Acylcarnitines in bone marrow of mice on a normal diet

Bone marrow was collected from mice fed a normal diet, and acylcarnitines were measured by targeted mass spectrometry. Acylcarnitines are fatty acids and other acyl groups attached to carnitine. This is the form in which they are carried into mitochondria for oxidation, and it also reflects the cell's pool of acetyl-CoA and other acyl-CoAs.

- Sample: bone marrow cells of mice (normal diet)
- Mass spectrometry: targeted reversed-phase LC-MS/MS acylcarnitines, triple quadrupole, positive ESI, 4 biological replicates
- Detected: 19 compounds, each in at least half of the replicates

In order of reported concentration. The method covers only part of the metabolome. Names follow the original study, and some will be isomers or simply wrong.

1. CAR 2:0
2. Carnitine
3. CAR 16:0
4. CAR 3:0
5. CAR 18:0
6. CAR 6:0
7. CAR 18:1
8. CAR 4:0
9. CAR 14:0
10. Isovalerylcarnitine
11. CAR 20:1
12. CAR 16:1
13. CAR 8:0
14. CAR 18:2
15. CAR 10:0
16. CAR 20:2
17. CAR 12:0
18. CAR 20:4  seen in 3 of 4
19. CAR 20:0

Acetylcarnitine exceeds free carnitine here, and these two make up most of the pool. Propionylcarnitine (C3) is the next most plentiful short-chain species. Among long-chain species, palmitoylcarnitine (C16:0) leads, followed by stearoyl (C18:0) and oleoyl (C18:1) carnitine.